**White adipose tissue lipids in Fads2 knockout versus wild-type mice (negative-mode LC-MS/MS)**

White adipose tissue from young adult male C57BL/6J mice lacking Fads2 was compared with wild-type tissue by reversed-phase lipidomics in negative ion mode. Fads2 encodes delta-6 desaturase, the first and rate-limiting step in making arachidonic acid, EPA and DHA from dietary essential fatty acids.

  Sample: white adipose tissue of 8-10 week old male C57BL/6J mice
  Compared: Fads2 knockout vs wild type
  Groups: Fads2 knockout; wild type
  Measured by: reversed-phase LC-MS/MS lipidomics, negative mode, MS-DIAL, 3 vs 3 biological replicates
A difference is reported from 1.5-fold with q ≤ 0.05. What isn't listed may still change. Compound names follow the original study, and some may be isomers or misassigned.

Of 238 compounds compared, 13 were higher and 19 lower in “Fads2 knockout” than in “wild type”.

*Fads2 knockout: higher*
  FA 24:5 | 3.7x, 3/3 agree
  PI 18:0_20:3 | 3.2x, 3/3 agree
  PI 18:1_18:1 | 3.1x, 3/3 agree
  PI 18:1_18:2 | 2.9x, 3/3 agree
  PI 18:0_20:5 | 2.8x, 3/3 agree
  PI 16:0_20:5 | 2.8x, 3/3 agree
  PI 18:0_22:5 | 2.7x, 3/3 agree
  PI 18:1_22:5 | 2.5x, 3/3 agree
  PE 18:1_22:5 | 2.4x, 3/3 agree
  PE O-16:1/20:3 | 2.2x, 3/3 agree
  PE O-16:1/20:5 | 2.2x, 3/3 agree
  PI 18:1_20:3 | 1.9x, 3/3 agree
  FA 22:5 | 1.9x, 3/3 agree

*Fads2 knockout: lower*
  PC 18:0_20:4 | 9.3x, 3/3 agree
  PC 16:0_20:4 | 6.3x, 3/3 agree
  PS 18:0_20:3 | 6.2x, 3/3 agree
  PC O-16:0/20:4 | 4.5x, 3/3 agree
  PE O-18:1/20:4 | 4.4x, 3/3 agree
  FA 20:4 | 4x, 3/3 agree
  PC O-16:1/20:4 | 3.8x, 3/3 agree
  PS 18:0_20:4 | 3.8x, 3/3 agree
  PE O-16:1/20:4 | 3.7x, 3/3 agree
  PC 18:0_20:3 | 3.4x, 3/3 agree
  FA 24:6 | 3.4x, 3/3 agree
  PE 16:0_20:4 | 3.3x, 3/3 agree
  PE 18:0_20:4 | 3.2x, 3/3 agree
  FA 20:3 | 2.4x, 3/3 agree
  PE O-16:1/22:4 | 2.3x, 3/3 agree
  FA 22:4 | 2.2x, 3/3 agree
  PI 16:0_20:4 | 2.1x, 3/3 agree
  PI 18:0_20:4 | 2x, 3/3 agree
  FA 18:4 | 1.6x, 3/3 agree

Arachidonate-containing PC, PE, plasmalogen and PS species decrease, with PC 18:0_20:4 about 9-fold lower, and free FA 20:4 is 4-fold lower. Several phosphatidylinositols rise, including species with 18:1, 18:2, 20:3, 20:5 or 22:5 chains, suggesting that other fatty acids replace arachidonate in PI. Double-bond positions are not determined, so the 20- and 22-carbon chains may be atypical isomers.